## Elongation factor 1-beta (EEF1B2), Gallus gallus

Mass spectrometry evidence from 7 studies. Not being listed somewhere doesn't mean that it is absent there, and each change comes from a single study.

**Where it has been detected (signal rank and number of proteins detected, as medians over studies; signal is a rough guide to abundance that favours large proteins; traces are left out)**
* chondrogenic micromass culture — rank 160 of 5900 (1 study)
* brain — rank 260 of 6300 (1 study)
* embryonic fibroblasts — rank 270 of 2300 (1 study)
* midbrain — rank 620 of 5800 (1 study)
* liver — rank 630 of 5300 (1 study)
* breast muscle — rank 530 of 1300 (1 study)

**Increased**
* day 15 vs day 1 of chondrogenic culture [chondrogenic micromass cultures from chicken embryonic limb bud chondroprogenitor cells]: 1.6x (n=3)

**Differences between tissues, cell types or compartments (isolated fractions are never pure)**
* migrasomes (collagen) vs cell body [Gallus gallus embryo cells]: 1.6x lower (n=3)
* migrasomes (trypsin) vs cell body [Gallus gallus embryo cells]: 1.7x lower (n=2)